== Protein abundance in kidney of control mice from a hyperuricemia study [1-417 of 7936] ==

Whole kidneys were taken from control mice in a study of mice that lack hepatic urate oxidase (uricase), the enzyme that rodents use to break uric acid down to allantoin. These animals are the normal reference against which the hyperuricemic and treated mice are compared.

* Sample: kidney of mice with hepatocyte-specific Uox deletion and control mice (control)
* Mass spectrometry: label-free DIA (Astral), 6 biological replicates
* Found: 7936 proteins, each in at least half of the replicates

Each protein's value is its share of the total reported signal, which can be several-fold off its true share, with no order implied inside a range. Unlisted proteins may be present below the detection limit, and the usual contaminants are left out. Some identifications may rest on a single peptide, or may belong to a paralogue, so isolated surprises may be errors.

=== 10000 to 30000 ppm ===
symbol	accession	protein
Actg1	P63260	Actin, cytoplasmic 2
Hba-a1	Q91VB8	Alpha globin 1
Hbbt1	A8DUP7	Beta-globin

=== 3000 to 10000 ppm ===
gene	accession	description
Akr1a1	Q9JII6	Aldo-keto reductase family 1 member A1
Alb	P07724	Albumin
Aldob	Q91Y97	Fructose-bisphosphate aldolase B
Ass1	P16460	Argininosuccinate synthase
Atp1a1	Q8VDN2	Sodium/potassium-transporting ATPase subunit alpha-1
Atp1b1	P14094	Sodium/potassium-transporting ATPase subunit beta-1
Atp5f1a	Q03265	ATP synthase F(1) complex subunit alpha, mitochondrial
Atp5f1b	P56480	ATP synthase F(1) complex catalytic subunit beta, mitochondrial
Cox5a	P12787	Cytochrome c oxidase subunit 5A, mitochondrial
Cox5b	P19536	Cytochrome c oxidase subunit 5B, mitochondrial
Cox6b1	P56391	Cytochrome c oxidase subunit 6B1
Cox7c	P17665	Cytochrome c oxidase subunit 7C, mitochondrial
Dbi	P31786	Acyl-CoA-binding protein
Eno1	P17182	Alpha-enolase
Gapdh	P16858	Glyceraldehyde-3-phosphate dehydrogenase
H2ax	P27661	Histone H2AX
H2bc9	Q64478	Histone H2B type 1-H
H3-5	P02301	Histone H3.3C
H4c1	P62806	Histone H4
Idh2	P54071	Isocitrate dehydrogenase [NADP], mitochondrial
Ldhb	P16125	L-lactate dehydrogenase B chain
Mdh1	P14152	Malate dehydrogenase, cytoplasmic
Mdh2	P08249	Malate dehydrogenase, mitochondrial
Ndufa4	Q62425	Cytochrome c oxidase subunit NDUFA4
Ppia	P17742	Peptidyl-prolyl cis-trans isomerase A
Prdx5	P99029	Peroxiredoxin-5, mitochondrial
Q9CY06	Q9CY06	Globin family profile domain-containing protein
Rida	P52760	2-iminobutanoate/2-iminopropanoate deaminase
Slc25a3	Q8VEM8	Solute carrier family 25 member 3
Slc25a5	P51881	ADP/ATP translocase 2
Sod1	P08228	Superoxide dismutase [Cu-Zn]
Tuba4a	P68368	Tubulin alpha-4A chain

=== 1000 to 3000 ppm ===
gene	accession	name
4931406C07Rik	A0A1L1ST86	RIKEN cDNA 4931406C07 gene
Aadat	Q9WVM8	Kynurenine/alpha-aminoadipate aminotransferase, mitochondrial
Aass	Q99K67	Alpha-aminoadipic semialdehyde synthase, mitochondrial
Acaa2	Q8BWT1	3-ketoacyl-CoA thiolase, mitochondrial
Acadl	P51174	Long-chain specific acyl-CoA dehydrogenase, mitochondrial
Acadm	P45952	Medium-chain specific acyl-CoA dehydrogenase, mitochondrial
Acat1	Q8QZT1	Acetyl-CoA acetyltransferase, mitochondrial
Aco2	Q99KI0	Aconitate hydratase, mitochondrial
Acsm2	Q8K0L3	Acyl-coenzyme A synthetase ACSM2, mitochondrial
Acta2	P62737	Actin, aortic smooth muscle
Acy3	Q91XE4	N-acyl-aromatic-L-amino acid amidohydrolase (carboxylate-forming)
Ak4	Q9WUR9	Adenylate kinase 4, mitochondrial
Akr1c21	Q91WR5	Aldo-keto reductase family 1 member C21
Akr1e2	Q9DCT1	1,5-anhydro-D-fructose reductase
Aldh2	P47738	Aldehyde dehydrogenase, mitochondrial
Aldh4a1	Q8CHT0	Delta-1-pyrroline-5-carboxylate dehydrogenase, mitochondrial
Aldh6a1	Q9EQ20	Methylmalonate-semialdehyde/malonate-semialdehyde dehydrogenase [acylating], mitochondrial
Aldoa	P05064	Fructose-bisphosphate aldolase A
Apoa1	Q00623	Apolipoprotein A-I
Atp5f1c	Q91VR2	ATP synthase F(1) complex subunit gamma, mitochondrial
Atp5f1d	Q9D3D9	ATP synthase F(1) complex subunit delta, mitochondrial
Atp5if1	O35143	ATPase inhibitor, mitochondrial
Atp5me	Q06185	ATP synthase F(0) complex subunit e, mitochondrial
Atp5mf	P56135	ATP synthase F(0) complex subunit f, mitochondrial
Atp5pb	Q9CQQ7	ATP synthase peripheral stalk subunit b, mitochondrial
Atp5pd	Q9DCX2	ATP synthase peripheral stalk subunit d, mitochondrial
Atp5pf	P97450	ATP synthase peripheral stalk subunit F6, mitochondrial
Atp5po	Q9DB20	ATP synthase peripheral stalk subunit OSCP, mitochondrial
Atp6v1a	P50516	V-type proton ATPase catalytic subunit A
Atp6v1b2	P62814	V-type proton ATPase subunit B, brain isoform
Atp6v1g1	Q9CR51	V-type proton ATPase subunit G 1
Bphl	Q8R164	Serine hydrolase BPHL
Ca2	P00920	Carbonic anhydrase 2
Calb1	P12658	Calbindin
Calr	P14211	Calreticulin
Cat	P24270	Catalase
Cbr1	P48758	Carbonyl reductase [NADPH] 1
Cdh16	O88338	Cadherin-16
Cisd1	Q91WS0	CDGSH iron-sulfur domain-containing protein 1
Cotl1	Q9CQI6	Coactosin-like protein
Cox4i1	P19783	Cytochrome c oxidase subunit 4 isoform 1, mitochondrial
Cox6c	Q9CPQ1	Cytochrome c oxidase subunit 6C
Cox7a2	P48771	Cytochrome c oxidase subunit 7A2, mitochondrial
Crot	Q9DC50	Peroxisomal carnitine O-octanoyltransferase
Cryl1	Q99KP3	Lambda-crystallin homolog
Cryz	P47199	Quinone oxidoreductase
Cs	Q9CZU6	Citrate synthase, mitochondrial
Ctsb	P10605	Cathepsin B
Cyb5a	P56395	Cytochrome b5
Cyc1	Q9D0M3	Cytochrome c1, heme protein, mitochondrial
Cycs	P62897	Cytochrome c, somatic
Ddt	O35215	D-dopachrome decarboxylase
Decr1	Q9CQ62	2,4-dienoyl-CoA reductase [(3E)-enoyl-CoA-producing], mitochondrial
Dhrs4	Q99LB2	Dehydrogenase/reductase SDR family member 4
Dlat	Q8BMF4	Dihydrolipoyllysine-residue acetyltransferase component of pyruvate dehydrogenase complex, mitochondrial
Dld	O08749	Dihydrolipoyl dehydrogenase, mitochondrial
Eef1a1	P10126	Elongation factor 1-alpha 1
Ehhadh	Q9DBM2	Peroxisomal bifunctional enzyme
Esd	Q9R0P3	S-formylglutathione hydrolase
Etfa	Q99LC5	Electron transfer flavoprotein subunit alpha, mitochondrial
Etfb	Q9DCW4	Electron transfer flavoprotein subunit beta
Fah	P35505	Fumarylacetoacetase
Fbp1	Q9QXD6	Fructose-1,6-bisphosphatase 1
Gatm	Q9D964	Glycine amidinotransferase, mitochondrial
Gk	Q64516	Glycerol kinase
Glud1	P26443	Glutamate dehydrogenase 1, mitochondrial
Glyat	Q91XE0	Glycine N-acyltransferase
Got2	P05202	Aspartate aminotransferase, mitochondrial
Gpx3	P46412	Glutathione peroxidase 3
Gsta3	P30115	Glutathione S-transferase A3
Gsta4	P24472	Glutathione S-transferase A4
Gsta5	E9Q6L7	Glutathione S-transferase
Gstm1	P10649	Glutathione S-transferase Mu 1
H1-0	P10922	Histone H1.0
H1-2	P15864	Histone H1.2
H1-4	P43274	Histone H1.4
H2ac4	C0HKE1	Histone H2A type 1-B
Hadh	Q61425	Hydroxyacyl-coenzyme A dehydrogenase, mitochondrial
Hbat1	Q61287	Alpha-globin
Hint1	P70349	Adenosine 5'-monophosphoramidase HINT1
Hmgb1	P63158	High mobility group protein B1
Hmgcl	P38060	Hydroxymethylglutaryl-CoA lyase, mitochondrial
Hsp90ab1	P11499	Heat shock protein HSP 90-beta
Hspa5	P20029	Endoplasmic reticulum chaperone BiP
Hspa8	P63017	Heat shock cognate 71 kDa protein
Hspa9	P38647	Stress-70 protein, mitochondrial
Hspd1	P63038	60 kDa heat shock protein, mitochondrial
Hspe1	Q64433	10 kDa heat shock protein, mitochondrial
Idh1	O88844	Isocitrate dehydrogenase [NADP] cytoplasmic
Idh3a	Q9D6R2	Isocitrate dehydrogenase [NAD] subunit alpha, mitochondrial
Immt	Q8CAQ8	MICOS complex subunit Mic60
Keg1	Q9DCY0	Glycine N-acyltransferase-like protein Keg1
Khk	A0A0J9YTU1	Ketohexokinase
Ldha	P06151	L-lactate dehydrogenase A chain
Ldhd	Q7TNG8	Probable D-lactate dehydrogenase, mitochondrial
Lrp2	A2ARV4	Low-density lipoprotein receptor-related protein 2
Lrpprc	Q6PB66	Leucine-rich PPR motif-containing protein, mitochondrial
Mif	P34884	Macrophage migration inhibitory factor
Mtatp8	P03930	ATP synthase F(0) complex subunit 8
Mtco2	P00405	Cytochrome c oxidase subunit 2
Ndrg1	Q62433	Protein NDRG1
Ndufb4	Q9CQC7	NADH dehydrogenase [ubiquinone] 1 beta subcomplex subunit 4
Nme1	P15532	Nucleoside diphosphate kinase A
Nme2	Q01768	Nucleoside diphosphate kinase B
Nudt19	P11930	Acyl-coenzyme A diphosphatase NUDT19
Ogdh	Q60597	2-oxoglutarate dehydrogenase complex component E1
Oxct1	Q9D0K2	Succinyl-CoA:3-ketoacid coenzyme A transferase 1, mitochondrial
Pc	Q05920	Pyruvate carboxylase, mitochondrial
Pdha1	P35486	Pyruvate dehydrogenase E1 component subunit alpha, somatic form, mitochondrial
Pdzk1	Q9JIL4	Na(+)/H(+) exchange regulatory cofactor NHE-RF3
Pebp1	P70296	Phosphatidylethanolamine-binding protein 1
Pgam1	Q9DBJ1	Phosphoglycerate mutase 1
Pgk1	P09411	Phosphoglycerate kinase 1
Prdx1	P35700	Peroxiredoxin-1
Prdx2	Q61171	Peroxiredoxin-2
Prdx3	P20108	Thioredoxin-dependent peroxide reductase, mitochondrial
Psap	Q61207	Prosaposin
Rps27a	P62983	Ubiquitin-ribosomal protein eS31 fusion protein
S100g	P97816	Protein S100-G
Sardh	Q99LB7	Sarcosine dehydrogenase, mitochondrial
Scp2	P32020	Sterol carrier protein 2
Sdha	Q8K2B3	Succinate dehydrogenase [ubiquinone] flavoprotein subunit, mitochondrial
Selenbp1	P17563	Methanethiol oxidase
Slc25a4	P48962	ADP/ATP translocase 1
Slc27a2	O35488	Long-chain fatty acid transport protein 2
Slc4a4	O88343	Electrogenic sodium bicarbonate cotransporter 1
Sod2	P09671	Superoxide dismutase [Mn], mitochondrial
Sord	Q64442	Sorbitol dehydrogenase
Suclg1	Q9WUM5	Succinate--CoA ligase [ADP/GDP-forming] subunit alpha, mitochondrial
Tkt	P40142	Transketolase
Tln1	P26039	Talin-1
Tmprss13	Q5U405	Transmembrane protease serine 13
Tpi1	P17751	Triosephosphate isomerase
Tubb4b	P68372	Tubulin beta-4B chain
Txn	P10639	Thioredoxin
Uqcrc1	Q9CZ13	Cytochrome b-c1 complex subunit 1, mitochondrial
Uqcrc2	Q9DB77	Cytochrome b-c1 complex subunit 2, mitochondrial
Uqcrfs1	Q9CR68	Cytochrome b-c1 complex subunit Rieske, mitochondrial
Uqcrq	Q9CQ69	Cytochrome b-c1 complex subunit 8
Vdac1	Q60932	Non-selective voltage-gated ion channel VDAC1
Ywhae	P62259	14-3-3 protein epsilon
Ywhaz	P63101	14-3-3 protein zeta/delta

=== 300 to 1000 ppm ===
symbol	accession	protein
4930517N10Rik	A0A571BEE9	RIKEN cDNA 4930517N10 gene
Abat	P61922	4-aminobutyrate aminotransferase, mitochondrial
Abcd3	P55096	ATP-binding cassette sub-family D member 3
Abhd14b	A0A087WP24	Abhydrolase domain containing 14b
Acaa1b	Q8VCH0	3-ketoacyl-CoA thiolase B, peroxisomal
Acads	Q07417	Short-chain specific acyl-CoA dehydrogenase, mitochondrial
Acadvl	P50544	Very long-chain specific acyl-CoA dehydrogenase, mitochondrial
Aco1	P28271	Cytoplasmic aconitate hydratase
Acot1	O55137	Acyl-coenzyme A thioesterase 1
Acot13	Q9CQR4	Acyl-coenzyme A thioesterase 13
Acox1	Q9R0H0	Peroxisomal acyl-coenzyme A oxidase 1
Acsl1	P41216	Long-chain-fatty-acid--CoA ligase 1
Acsm1	Q91VA0	Acyl-coenzyme A synthetase ACSM1, mitochondrial
Acss1	Q99NB1	Acetyl-coenzyme A synthetase 2-like, mitochondrial
Actn4	P57780	Alpha-actinin-4
Adh5	P28474	Alcohol dehydrogenase class-3
Adhfe1	Q8R0N6	Hydroxyacid-oxoacid transhydrogenase, mitochondrial
Ahcy	P50247	Adenosylhomocysteinase
Aifm1	Q9Z0X1	Apoptosis-inducing factor 1, mitochondrial
Ak2	Q9WTP6	Adenylate kinase 2, mitochondrial
Ak3	Q9WTP7	GTP:AMP phosphotransferase AK3, mitochondrial
Akr7a2	Q8CG76	Aflatoxin B1 aldehyde reductase member 2
Aldh1l1	Q8R0Y6	Cytosolic 10-formyltetrahydrofolate dehydrogenase
Aldh7a1	Q9DBF1	Alpha-aminoadipic semialdehyde dehydrogenase
Aldh8a1	Q8BH00	2-aminomuconic semialdehyde dehydrogenase
Aldh9a1	Q9JLJ2	4-trimethylaminobutyraldehyde dehydrogenase
Anpep	P97449	Aminopeptidase N
Anxa5	P48036	Annexin A5
Apoa2	P09813	Apolipoprotein A-II
Aqp1	Q02013	Aquaporin-1
Arf2	Q8BSL7	ADP-ribosylation factor 2
Arf5	P84084	ADP-ribosylation factor 5
Arhgdia	Q99PT1	Rho GDP-dissociation inhibitor 1
Asl	Q91YI0	Argininosuccinate lyase
Atox1	O08997	Copper transport protein ATOX1
Atp2a2	O55143	Sarcoplasmic/endoplasmic reticulum calcium ATPase 2
Atp5mj	P56379	ATP synthase F(0) complex subunit j, mitochondrial
Atp5mk	Q78IK2	ATP synthase F(0) complex subunit k, mitochondrial
Bdh1	Q80XN0	D-beta-hydroxybutyrate dehydrogenase, mitochondrial
Bdh2	Q8JZV9	Dehydrogenase/reductase SDR family member 6
Bpnt1	Q9Z0S1	3'(2'),5'-bisphosphate nucleotidase 1
Calm1	P0DP26	Calmodulin-1
Canx	P35564	Calnexin
Cdc42	P60766	Cell division control protein 42 homolog
Ces1d	Q8VCT4	Carboxylesterase 1D
Ces1f	Q91WU0	Carboxylesterase 1F
Chdh	Q8BJ64	Choline dehydrogenase, mitochondrial
Ckmt1	P30275	Creatine kinase U-type, mitochondrial
Clic1	Q9Z1Q5	Chloride intracellular channel protein 1
Clta	O08585	Clathrin light chain A
Cltc	Q68FD5	Clathrin heavy chain 1
Cltrn	Q9ESG4	Collectrin
Cndp2	Q9D1A2	Cytosolic non-specific dipeptidase
Coq9	Q8K1Z0	Ubiquinone biosynthesis protein COQ9, mitochondrial
Cryzl2	Q3UNZ8	Quinone oxidoreductase-like protein 2
Cth	Q8VCN5	Cystathionine gamma-lyase
Cul1	Q9WTX6	Cullin-1
Cyb5r3	Q9DCN2	NADH-cytochrome b5 reductase 3
Dbt	P53395	Lipoamide acyltransferase component of branched-chain alpha-keto acid dehydrogenase complex, mitochondrial
Ddah1	Q9CWS0	N(G),N(G)-dimethylarginine dimethylaminohydrolase 1
Dlst	Q9D2G2	Dihydrolipoyllysine-residue succinyltransferase component of 2-oxoglutarate dehydrogenase complex, mitochondrial
Dpep1	P31428	Dipeptidase 1
Echs1	Q8BH95	Enoyl-CoA hydratase, mitochondrial
Eci1	P42125	Enoyl-CoA delta isomerase 1, mitochondrial
Eef2	P58252	Elongation factor 2
Eif5a	P63242	Eukaryotic translation initiation factor 5A-1
Enpp3	Q6DYE8	Ectonucleotide pyrophosphatase/phosphodiesterase family member 3
Epb41l1	Q9Z2H5	Band 4.1-like protein 1
Ephx2	P34914	Bifunctional epoxide hydrolase 2
Etfdh	Q921G7	Electron transfer flavoprotein-ubiquinone oxidoreductase, mitochondrial
Ezr	P26040	Ezrin
Fabp4	P04117	Fatty acid-binding protein, adipocyte
Fh	P97807	Fumarate hydratase, mitochondrial
Flot2	Q60634	Flotillin-2
Fth1	P09528	Ferritin heavy chain
Fxyd2	A0A1L1SR73	FXYD domain-containing ion transport regulator 2
Gatd3	Q9D172	Glutamine amidotransferase-like class 1 domain-containing protein 3, mitochondrial
Gdi2	Q61598	Rab GDP dissociation inhibitor beta
Ggt1	Q60928	Glutathione hydrolase 1 proenzyme
Glul	P15105	Glutamine synthetase
Gm2a	Q60648	Ganglioside GM2 activator
Gnb2	P62880	Guanine nucleotide-binding protein G(I)/G(S)/G(T) subunit beta-2
Gng12	Q9DAS9	Guanine nucleotide-binding protein G(I)/G(S)/G(O) subunit gamma-12
Gpd1	P13707	Glycerol-3-phosphate dehydrogenase [NAD(+)], cytoplasmic
Gpi	P06745	Glucose-6-phosphate isomerase
Gpx1	P11352	Glutathione peroxidase 1
Grhpr	Q91Z53	Glyoxylate reductase/hydroxypyruvate reductase
Gstk1	Q9DCM2	Glutathione S-transferase kappa 1
Gstp1	P19157	Glutathione S-transferase P 1
Gstt1	Q64471	Glutathione S-transferase theta-1
Gstt2	Q61133	Glutathione S-transferase theta-2
Gstz1	Q9WVL0	Maleylacetoacetate isomerase
H2az1	P0C0S6	Histone H2A.Z
Hacl1	Q9QXE0	2-hydroxyacyl-CoA lyase 1
Hadha	Q8BMS1	Trifunctional enzyme subunit alpha, mitochondrial
Hadhb	Q99JY0	Trifunctional enzyme subunit beta, mitochondrial
Hao2	Q9NYQ2	2-Hydroxyacid oxidase 2
HC	A0A0F7R1P3	MAb 106 heavy chain
Hgd	O09173	Homogentisate 1,2-dioxygenase
Hibadh	Q99L13	3-hydroxyisobutyrate dehydrogenase, mitochondrial
Hint2	Q9D0S9	Adenosine 5'-monophosphoramidase HINT2
Hnrnpa2b1	O88569	Heterogeneous nuclear ribonucleoproteins A2/B1
Hnrnpa3	Q8BG05	Heterogeneous nuclear ribonucleoprotein A3
Hoga1	Q9DCU9	4-hydroxy-2-oxoglutarate aldolase, mitochondrial
Hp1bp3	Q3TEA8	Heterochromatin protein 1-binding protein 3
Hpx	Q91X72	Hemopexin
Hsd17b10	O08756	3-hydroxyacyl-CoA dehydrogenase type-2
Hsd17b4	P51660	Peroxisomal multifunctional enzyme type 2
Hsp90aa1	P07901	Heat shock protein HSP 90-alpha
Hsp90b1	P08113	Endoplasmin
Hspa4l	P48722	Heat shock 70 kDa protein 4L
Hspg2	Q05793	Basement membrane-specific heparan sulfate proteoglycan core protein
Huwe1	Q7TMY8	E3 ubiquitin-protein ligase HUWE1
Iah1	Q9DB29	Isoamyl acetate-hydrolyzing esterase 1 homolog
Idh3b	Q91VA7	Isocitrate dehydrogenase
IgG1	Q5F2I0	Kappa light chain variable region
Igh	Q58E56	Igh protein
Igkc	P01837	Immunoglobulin kappa constant
Il1rn	P25085	Interleukin-1 receptor antagonist protein
Inmt	P40936	Indolethylamine N-methyltransferase
Ivd	Q9JHI5	Isovaleryl-CoA dehydrogenase, mitochondrial
Lactb2	Q99KR3	Endoribonuclease LACTB2
Lgals1	P16045	Galectin-1
Lrpap1	P55302	Alpha-2-macroglobulin receptor-associated protein
Lyz2	P08905	Lysozyme C-2
Mep1a	P28825	Meprin A subunit alpha
Mpc2	Q9D023	Mitochondrial pyruvate carrier 2
Msn	P26041	Moesin
Msra	Q9D6Y7	Mitochondrial peptide methionine sulfoxide reductase
mt-Nd3	P03899	NADH-ubiquinone oxidoreductase chain 3
Mtarc2	Q922Q1	Mitochondrial amidoxime reducing component 2
Mtco1	P00397	Cytochrome c oxidase subunit 1
Mthfd1	Q922D8	C-1-tetrahydrofolate synthase, cytoplasmic
Myh9	Q8VDD5	Myosin-9
Myl6	Q60605	Myosin light polypeptide 6
Napsa	O09043	Napsin-A
Ndufa10	Q99LC3	NADH dehydrogenase [ubiquinone] 1 alpha subcomplex subunit 10, mitochondrial
Ndufa12	Q7TMF3	NADH dehydrogenase [ubiquinone] 1 alpha subcomplex subunit 12
Ndufa13	Q9ERS2	NADH dehydrogenase [ubiquinone] 1 alpha subcomplex subunit 13
Ndufa2	Q9CQ75	NADH dehydrogenase [ubiquinone] 1 alpha subcomplex subunit 2
Ndufa3	Q9CQ91	NADH dehydrogenase [ubiquinone] 1 alpha subcomplex subunit 3
Ndufa7	Q9Z1P6	NADH dehydrogenase [ubiquinone] 1 alpha subcomplex subunit 7
Ndufa8	Q9DCJ5	NADH dehydrogenase [ubiquinone] 1 alpha subcomplex subunit 8
Ndufa9	Q9DC69	NADH dehydrogenase [ubiquinone] 1 alpha subcomplex subunit 9, mitochondrial
Ndufb1	P0DN34	NADH dehydrogenase [ubiquinone] 1 beta subcomplex subunit 1
Ndufb11	O09111	NADH dehydrogenase [ubiquinone] 1 beta subcomplex subunit 11, mitochondrial
Ndufb2	Q9CPU2	NADH dehydrogenase [ubiquinone] 1 beta subcomplex subunit 2, mitochondrial
Ndufb3	Q9CQZ6	NADH dehydrogenase [ubiquinone] 1 beta subcomplex subunit 3
Ndufc2	Q9CQ54	NADH dehydrogenase [ubiquinone] 1 subunit C2
Ndufs1	Q91VD9	NADH-ubiquinone oxidoreductase 75 kDa subunit, mitochondrial
Ndufs2	Q91WD5	NADH dehydrogenase [ubiquinone] iron-sulfur protein 2, mitochondrial
Ndufs3	Q9DCT2	NADH dehydrogenase [ubiquinone] iron-sulfur protein 3, mitochondrial
Ndufs5	Q99LY9	NADH dehydrogenase [ubiquinone] iron-sulfur protein 5
Ndufs6	P52503	NADH dehydrogenase [ubiquinone] iron-sulfur protein 6, mitochondrial
Ndufs8	Q8K3J1	NADH dehydrogenase [ubiquinone] iron-sulfur protein 8, mitochondrial
Ndufv1	Q91YT0	NADH dehydrogenase [ubiquinone] flavoprotein 1, mitochondrial
Ndufv2	Q9D6J6	NADH dehydrogenase [ubiquinone] flavoprotein 2, mitochondrial
Nherf1	P70441	Na(+)/H(+) exchange regulatory cofactor NHE-RF1
Nipsnap1	O55125	Protein NipSnap homolog 1
Nit2	Q9JHW2	Omega-amidase NIT2
Oat	P29758	Ornithine aminotransferase, mitochondrial
P4hb	P09103	Protein disulfide-isomerase
Pah	P16331	Phenylalanine-4-hydroxylase
Pbld1	Q9DCG6	Phenazine biosynthesis-like domain-containing protein 1
Pcbd1	P61458	Pterin-4-alpha-carbinolamine dehydratase
Pcca	Q91ZA3	Propionyl-CoA carboxylase alpha chain, mitochondrial
Pck1	Q9Z2V4	Phosphoenolpyruvate carboxykinase, cytosolic [GTP]
Pdia3	P27773	Protein disulfide-isomerase A3
Pfn1	P62962	Profilin-1
Pgam2	O70250	Phosphoglycerate mutase 2
Pgls	Q9CQ60	6-phosphogluconolactonase
Phb1	P67778	Prohibitin 1
Phyhd1	Q9DB26	Phytanoyl-CoA dioxygenase domain-containing protein 1
Pipox	Q9D826	Peroxisomal sarcosine oxidase
Pkm	P52480	Pyruvate kinase PKM
Ppa2	Q91VM9	Inorganic pyrophosphatase 2, mitochondrial
Prdx4	O08807	Peroxiredoxin-4
Prdx6	O08709	Peroxiredoxin-6
Pter	Q60866	N-acetyltaurine hydrolase
Q61649	Q61649	Alpha-globin mRNA
Qdpr	Q8BVI4	Dihydropteridine reductase
Rab11b	P46638	Ras-related protein Rab-11B
Rab1a	P62821	Ras-related protein Rab-1A
Rab35	Q6PHN9	Ras-related protein Rab-35
Rab5c	P35278	Ras-related protein Rab-5C
Rac1	P63001	Ras-related C3 botulinum toxin substrate 1
Rbm4	Q8C7Q4	RNA-binding protein 4
Rhoa	Q9QUI0	Transforming protein RhoA
Rnh1	Q91VI7	Ribonuclease inhibitor
Rpl10	Q6ZWV3	Large ribosomal subunit protein uL16
Rpl17	Q9CPR4	Large ribosomal subunit protein uL22
Rps10	P63325	Small ribosomal subunit protein eS10
Rps12	P63323	Small ribosomal subunit protein eS12
Rps20	P60867	Small ribosomal subunit protein uS10
Rps26	P62855	Small ribosomal subunit protein eS26
Rps3a	P97351	Small ribosomal subunit protein eS1
Rps9	Q6ZWN5	Small ribosomal subunit protein uS4
Rtn3	Q9ES97	Reticulon-3
S100a11	P50543	Protein S100-A11
Sdhb	Q9CQA3	Succinate dehydrogenase [ubiquinone] iron-sulfur subunit, mitochondrial
Sdhc	Q9CZB0	Succinate dehydrogenase cytochrome b560 subunit, mitochondrial
Sepsecs	Q6P6M7	O-phosphoseryl-tRNA(Sec) selenium transferase
Serpina1b	P22599	Alpha-1-antitrypsin 1-2
Shmt2	Q9CZN7	Serine hydroxymethyltransferase, mitochondrial
Slc25a11	Q9CR62	Mitochondrial 2-oxoglutarate/malate carrier protein
Slc25a12	Q8BH59	Electrogenic aspartate/glutamate antiporter SLC25A12, mitochondrial
Slc5a2	Q923I7	Sodium/glucose cotransporter 2
Slc9a6	A1L3P4	Sodium/hydrogen exchanger 6
Spr	Q64105	Sepiapterin reductase
Sptan1	P16546	Spectrin alpha chain, non-erythrocytic 1
Sptbn1	Q62261	Spectrin beta chain, non-erythrocytic 1
Sri	Q6P069	Sorcin
Sucla2	Q9Z2I9	Succinate--CoA ligase [ADP-forming] subunit beta, mitochondrial
Suclg2	Q9Z2I8	Succinate--CoA ligase [GDP-forming] subunit beta, mitochondrial
Sult1d1	Q3UZZ6	Sulfotransferase 1 family member D1
Tagln2	Q9WVA4	Transgelin-2
Taldo1	Q93092	Transaldolase
Tf	Q921I1	Serotransferrin
Tkfc	Q8VC30	Triokinase/FMN cyclase
Tmt1a	Q8C6B0	Methyltransferase like 7A1
Tnrc6a	Q3UHK8	Trinucleotide repeat-containing gene 6A protein
Tpm1	P58771	Tropomyosin alpha-1 chain
Tpm3	Q58E70	Tpm3 protein
Tpp1	O89023	Tripeptidyl-peptidase 1
Tst	P52196	Thiosulfate sulfurtransferase
Ttr	P07309	Transthyretin
Tuba1c	P68373	Tubulin alpha-1C chain
Tufm	Q8BFR5	Elongation factor Tu, mitochondrial
Txnrd1	Q9JMH6	Thioredoxin reductase 1, cytoplasmic
Ugt1a7	Q6ZQM8	UDP-glucuronosyltransferase 1A7
Ugt2b1	Q8R084	UDP-glucuronosyltransferase
Uqcr10	Q8R1I1	Cytochrome b-c1 complex subunit 9
Uqcrb	Q9D855	Cytochrome b-c1 complex subunit 7
Uqcrh	P99028	Cytochrome b-c1 complex subunit 6, mitochondrial
Vcp	Q01853	Transitional endoplasmic reticulum ATPase
Vdac2	Q60930	Non-selective voltage-gated ion channel VDAC2
Vil1	Q62468	Villin-1
Vim	P20152	Vimentin
Ywhab	Q9CQV8	14-3-3 protein beta/alpha
Ywhag	P61982	14-3-3 protein gamma

Hemoglobin chains rank at the top because kidney is a highly perfused organ and holds a lot of blood, and albumin also comes largely from plasma. Below them come proteins typical of kidney tubules: the Na+/K+-ATPase subunits Atp1a1 and Atp1b1, aldolase B, argininosuccinate synthase, and many respiratory chain and mitochondrial enzymes that support the high energy demand of tubular transport.